== Rattus norvegicus Cops6 (COP9 signalosome complex subunit 6) [D3ZI16] ==

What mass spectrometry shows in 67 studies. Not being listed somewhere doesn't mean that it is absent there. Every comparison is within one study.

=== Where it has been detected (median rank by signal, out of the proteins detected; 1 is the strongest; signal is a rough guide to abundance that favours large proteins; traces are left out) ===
spermatids | #370 of 4200 (1 study)
spermatocytes | #400 of 4300 (1 study)
medial prefrontal cortex | #750 of 4500 (1 study)
thymus | #890 of 3800 (1 study)
cultured neuronal cells | #1200 of 6300 (1 study)
left atrium | #1100 of 5600 (1 study)
testis | #1000 of 4400 (2 studies, 990 to 1100)
Sertoli cells | #1100 of 4400 (1 study)
right atrium | #1200 of 5700 (1 study)
PC12 cells | #1000 of 3700 (2 studies, 800 to 1300)
INS-1E cells | #1400 of 6300 (2 studies, 1300 to 1400)
right ventricle | #1200 of 5300 (1 study)
hippocampus | #1200 of 4800 (7 studies, 950 to 2400)
bone marrow mesenchymal stromal cells | #1500 of 7300 (1 study)
oligodendrocyte precursor cells | #1000 of 3400 (1 study)
left ventricle | #1300 of 5400 (1 study)
primitive heart tube | #1600 of 7100 (1 study)
kidney | #1600 of 7300 (3 studies, 1200 to 1800)
spinal cord | #1500 of 6700 (2 studies, 1100 to 2000)
medial amygdala | #1300 of 4500 (1 study)
RCS cells | #1200 of 3400 (1 study)
visual cortex | #890 of 1900 (1 study)
heart primordium | #1800 of 7200 (1 study)
cerebral cortex | #1300 of 3900 (1 study)
astrocytes | #1300 of 3700 (1 study)
cortical neurons | #1300 of 3300 (2 studies, 1100 to 1600)
lung | #2000 of 7600 (2 studies)
neocortex | #1400 of 3300 (1 study)
INS-1 cells | #1700 of 5000 (1 study)
skeletal muscle | #1400 of 3400 (1 study)
brain | #1400 of 3300 (5 studies, 1200 to 2300)
cerebellar white matter | #1700 of 4900 (1 study)
nucleus accumbens | #1900 of 5900 (2 studies, 1100 to 2700)
trigeminal ganglion | #1700 of 4800 (1 study)
heart left ventricle | #1500 of 3400 (3 studies, 1400 to 1800)
heart | #1800 of 4600 (5 studies, 1300 to 2500)
neurointermediate lobe of pituitary | #2300 of 7400 (2 studies, 2200 to 2300)
NR8383 cells | #2100 of 6000 (1 study)
liver | #1800 of 3900 (6 studies, 650 to 2600)
cardiomyocyte-neuron co-culture | #1500 of 2500 (1 study)
R28 cells | #1900 of 4200 (1 study)
frontal cortex | #2400 of 5800 (2 studies, 1900 to 2900)
cardiomyocytes | #2000 of 4000 (3 studies, 1900 to 2300)
prostate | #2000 of 3900 (1 study)
cerebellum molecular layer | #2300 of 5100 (1 study)
atrial cardiomyocytes | #2300 of 4400 (1 study)
submandibular gland | #2400 of 4700 (1 study)
kidney tubules | #3000 of 5900 (1 study)
glomerulus | #3200 of 6200 (1 study)

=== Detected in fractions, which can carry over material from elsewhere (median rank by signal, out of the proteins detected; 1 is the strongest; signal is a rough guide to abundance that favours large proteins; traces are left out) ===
INS-1E cells, cytoplasm | #710 of 6800 (1 study)

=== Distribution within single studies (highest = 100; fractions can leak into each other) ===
testis 100, skeletal muscle 58, kidney 48, lung 36
fractions of INS-1E cells: cytoplasm 100, whole 38, membranes 10, nucleus 4

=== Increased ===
membrane-enriched fraction of rat L6 myoblast cell line differentiated into myotubes; 7-day myotubes vs undifferentiated myoblasts: 1.3-fold (n=3)

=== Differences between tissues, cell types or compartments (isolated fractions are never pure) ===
Rattus norvegicus; brain vs liver: 2.1-fold higher (n=3)
femoral bone tissue of rats; defect callus with scaffold vs contralateral bone, diabetic rats, 21 days: 1.4-fold lower (n=4)
Rattus norvegicus INS-1E cells; cytoplasm vs total lysate: 2.1-fold higher (n=3)
Rattus norvegicus INS-1E cells; membrane fraction vs total lysate: 4.7-fold lower (n=3)
Rattus norvegicus INS-1E cells; nucleus vs total lysate: 9.9-fold lower (n=3)
Rattus norvegicus; testis vs kidney: 2.1-fold higher (n=4)
Rattus norvegicus; testis vs liver: 2.7-fold higher (n=3)